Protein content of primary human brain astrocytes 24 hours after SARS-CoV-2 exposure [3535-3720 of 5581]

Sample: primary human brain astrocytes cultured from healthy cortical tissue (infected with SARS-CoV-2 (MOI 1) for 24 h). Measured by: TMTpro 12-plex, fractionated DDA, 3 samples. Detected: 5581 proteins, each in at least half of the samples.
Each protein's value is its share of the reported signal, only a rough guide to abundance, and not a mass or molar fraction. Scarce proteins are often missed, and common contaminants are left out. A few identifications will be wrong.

Gene	Description	Share (ppm)
SPG11	Spatacsin	22
TIMM29	Mitochondrial import inner membrane translocase subunit Tim29	22
GCLM	Glutamate--cysteine ligase regulatory subunit	22
SLC38A1	Sodium-coupled neutral amino acid symporter 1	22
KIF13B	Kinesin-like protein KIF13B	22
PPM1A	Protein phosphatase 1A	22
MYO1F	Unconventional myosin-If	22
FHL3	Four and a half LIM domains protein 3	22
SREK1	Splicing regulatory glutamine/lysine-rich protein 1	22
ACTR10	Actin-related protein 10	22
NFIC	Nuclear factor 1 C-type	22
CCDC30	Coiled-coil domain-containing protein 30	22
NT5C2	Cytosolic purine 5'-nucleotidase	22
UGCG	Ceramide glucosyltransferase	22
B3GALT6	Beta-1,3-galactosyltransferase 6	22
DHX37	Probable ATP-dependent RNA helicase DHX37	22
GTPBP6	Putative GTP-binding protein 6	22
ELMO1	Engulfment and cell motility protein 1	22
CSK	Tyrosine-protein kinase CSK	22
UBE2D2	Ubiquitin-conjugating enzyme E2 D2	22
PHF3	PHD finger protein 3	22
ATP11C	Phospholipid-transporting ATPase IG	22
DCAF7	DDB1- and CUL4-associated factor 7	22
COQ3	Ubiquinone biosynthesis O-methyltransferase, mitochondrial	21
PLD1	Phospholipase D1	21
PRPSAP1	Phosphoribosyl pyrophosphate synthase-associated protein 1	21
GIPC1	PDZ domain-containing protein GIPC1	21
ENPP1	Ectonucleotide pyrophosphatase/phosphodiesterase family member 1	21
UFC1	Ubiquitin-fold modifier-conjugating enzyme 1	21
OGDHL	2-oxoglutarate dehydrogenase-like, mitochondrial	21
ENTPD5	Nucleoside diphosphate phosphatase ENTPD5	21
INTS7	Integrator complex subunit 7	21
DERL1	Derlin-1	21
ERBB2	Receptor tyrosine-protein kinase erbB-2	21
ZC3HC1	Zinc finger C3HC-type protein 1	21
SLC20A2	Sodium-dependent phosphate transporter 2	21
TSR1	Pre-rRNA-processing protein TSR1 homolog	21
MRPL34	Large ribosomal subunit protein bL34m	21
UBE2Z	Ubiquitin-conjugating enzyme E2 Z	21
BRD7	Bromodomain-containing protein 7	21
SAP30BP	SAP30-binding protein	21
DAAM2	Disheveled-associated activator of morphogenesis 2	21
IKBKG	NF-kappa-B essential modulator	21
STK3	Serine/threonine-protein kinase 3	21
COMMD3	COMM domain-containing protein 3	21
STRN4	Striatin-4	21
NDC1	Nucleoporin NDC1	21
STK38	Serine/threonine-protein kinase 38	21
TMEM132A	Transmembrane protein 132A	21
EPB41L5	Band 4.1-like protein 5	21
CYB561A3	Lysosomal membrane ascorbate-dependent ferrireductase CYB561A3	21
ITM2B	Integral membrane protein 2B	21
PLEKHO2	Pleckstrin homology domain-containing family O member 2	21
NSD2	Histone-lysine N-methyltransferase NSD2	21
ASH2L	Set1/Ash2 histone methyltransferase complex subunit ASH2	21
SEC11C	Signal peptidase complex catalytic subunit SEC11C	21
CTSK	Cathepsin K	21
RDH13	Retinol dehydrogenase 13	21
ZDHHC13	Palmitoyltransferase ZDHHC13	21
PHLDA1	Pleckstrin homology-like domain family A member 1	21
DECR2	Peroxisomal 2,4-dienoyl-CoA reductase [(3E)-enoyl-CoA-producing]	21
ANTXR2	Anthrax toxin receptor 2	21
NMI	N-myc-interactor	21
CPPED1	Serine/threonine-protein phosphatase CPPED1	21
STX17	Syntaxin-17	21
TP53I11	Tumor protein p53-inducible protein 11	21
ATRN	Attractin	21
RELCH	RAB11-binding protein RELCH	21
BTN3A3	Butyrophilin subfamily 3 member A3	21
VTA1	Vacuolar protein sorting-associated protein VTA1 homolog	21
MTPN	Myotrophin	21
LRATD2	Protein LRATD2	21
ZMYM2	Zinc finger MYM-type protein 2	21
HTRA2	Serine protease HTRA2, mitochondrial	21
KPNA4	Importin subunit alpha-3	21
TIGAR	Fructose-2,6-bisphosphatase TIGAR	21
ABCA2	ATP-binding cassette sub-family A member 2	21
ATP13A2	Polyamine-transporting ATPase 13A2	21
PHF14	PHD finger protein 14	21
COG3	Conserved oligomeric Golgi complex subunit 3	21
MRPL12	Large ribosomal subunit protein bL12m	21
PMVK	Phosphomevalonate kinase	21
AP3S1	AP-3 complex subunit sigma-1	21
UBR1	E3 ubiquitin-protein ligase UBR1	21
ARHGEF17	Rho guanine nucleotide exchange factor 17	21
GOLGA1	Golgin subfamily A member 1	21
ORMDL2	ORM1-like protein 2	21
TCF25	Ribosome quality control complex subunit TCF25	20
ALDH16A1	Aldehyde dehydrogenase family 16 member A1	20
MCRIP1	Mapk-regulated corepressor-interacting protein 1	20
CDH11	Cadherin-11	20
DNAJB2	DnaJ homolog subfamily B member 2	20
MRPL42	Large ribosomal subunit protein mL42	20
NUP35	Nucleoporin NUP35	20
ELOVL1	Very long chain fatty acid elongase 1	20
SRC	Proto-oncogene tyrosine-protein kinase Src	20
SCAF8	SR-related and CTD-associated factor 8	20
PIP4P2	Type 2 phosphatidylinositol 4,5-bisphosphate 4-phosphatase	20
GBP5	Guanylate-binding protein 5	20
COA7	Cytochrome c oxidase assembly factor 7	20
NACC1	Nucleus accumbens-associated protein 1	20
PIGO	GPI ethanolamine phosphate transferase 3, catalytic subunit	20
VPS39	Vam6/Vps39-like protein	20
RAB12	Ras-related protein Rab-12	20
FARP2	FERM, ARHGEF and pleckstrin domain-containing protein 2	20
ATP6V0A2	V-type proton ATPase 116 kDa subunit a 2	20
FMC1	Protein FMC1 homolog	20
LRP10	Low-density lipoprotein receptor-related protein 10	20
PRUNE2	Protein prune homolog 2	20
PPIL3	Peptidyl-prolyl cis-trans isomerase-like 3	20
CCDC88A	Girdin	20
TERF2IP	Telomeric repeat-binding factor 2-interacting protein 1	20
CBR4	3-oxoacyl-[acyl-carrier-protein] reductase	20
TAF6	Transcription initiation factor TFIID subunit 6	20
RBM5	RNA-binding protein 5	20
BOK	Bcl-2-related ovarian killer protein	20
PUS7	Pseudouridylate synthase 7 homolog	20
SELENON	Selenoprotein N	20
TOR1B	Torsin-1B	20
P3H2	Prolyl 3-hydroxylase 2	20
NUB1	NEDD8 ultimate buster 1	20
DDX10	Probable ATP-dependent RNA helicase DDX10	20
HELZ2	3'-5' exoribonuclease HELZ2	20
CPT1C	Palmitoyl thioesterase CPT1C	20
B3GLCT	Beta-1,3-glucosyltransferase	20
SIDT2	SID1 transmembrane family member 2	20
TMEM70	Transmembrane protein 70, mitochondrial	20
DNAJB14	DnaJ homolog subfamily B member 14	20
DCN	Decorin	20
CRIM1	Cysteine-rich motor neuron 1 protein	20
TRIR	Telomerase RNA component interacting RNase	20
LCMT1	Leucine carboxyl methyltransferase 1	20
ARHGEF7	Rho guanine nucleotide exchange factor 7	20
SUGP1	SURP and G-patch domain-containing protein 1	20
PMFBP1	Polyamine-modulated factor 1-binding protein 1	20
CORO1A	Coronin-1A	20
MAZ	Myc-associated zinc finger protein	20
UTP18	U3 small nucleolar RNA-associated protein 18 homolog	20
TMEM126A	Transmembrane protein 126A	20
OSBPL9	Oxysterol-binding protein-related protein 9	20
SLC25A32	Solute carrier family 25 member 32	20
RBPJ	Recombining binding protein suppressor of hairless	20
CPSF4	Cleavage and polyadenylation specificity factor subunit 4	20
WBP2	WW domain-binding protein 2	20
MRPL21	Large ribosomal subunit protein bL21m	20
PELO	Protein pelota homolog	20
SMARCD3	SWI/SNF-related matrix-associated actin-dependent regulator of chromatin subfamily D member 3	20
EXOSC5	Exosome complex component RRP46	19
GNL1	Guanine nucleotide-binding protein-like 1	19
SHFL	Shiftless antiviral inhibitor of ribosomal frameshifting protein	19
COG8	Conserved oligomeric Golgi complex subunit 8	19
CTPS2	CTP synthase 2	19
MRPL23	Large ribosomal subunit protein uL23m	19
DBR1	Lariat debranching enzyme	19
QSOX1	Sulfhydryl oxidase 1	19
SLC17A5	Sialin	19
LPCAT4	Lysophospholipid acyltransferase LPCAT4	19
CYP2U1	Cytochrome P450 2U1	19
CBSL	Cystathionine beta-synthase-like protein	19
SYNGR1	Synaptogyrin-1	19
EHMT1	Histone-lysine N-methyltransferase EHMT1	19
MTMR9	Myotubularin-related protein 9	19
MRPL55	Large ribosomal subunit protein mL55	19
SCD5	Stearoyl-CoA desaturase 5	19
TLR3	Toll-like receptor 3	19
ISOC1	Isochorismatase domain-containing protein 1	19
FYCO1	FYVE and coiled-coil domain-containing protein 1	19
PUM1	Pumilio homolog 1	19
TIMM17B	Mitochondrial import inner membrane translocase subunit Tim17-B	19
PITPNB	Phosphatidylinositol transfer protein beta isoform	19
DIS3L2	DIS3-like exonuclease 2	19
UBE3C	Ubiquitin-protein ligase E3C	19
ANXA8L1	Annexin A8-like protein 1	19
NUDT16L1	Tudor-interacting repair regulator protein	19
ITGA4	Integrin alpha-4	19
HSPA14	Heat shock 70 kDa protein 14	19
ILKAP	Integrin-linked kinase-associated serine/threonine phosphatase 2C	19
ARMC8	Armadillo repeat-containing protein 8	19
RNF185	E3 ubiquitin-protein ligase RNF185	19
FYTTD1	UAP56-interacting factor	19
TIMM13	Mitochondrial import inner membrane translocase subunit Tim13	19
ATP7A	Copper-transporting ATPase 1	19
STAM2	Signal transducing adapter molecule 2	19
C1GALT1	Glycoprotein-N-acetylgalactosamine 3-beta-galactosyltransferase 1	19
URB1	Nucleolar pre-ribosomal-associated protein 1	19
MRPL51	Large ribosomal subunit protein mL51	19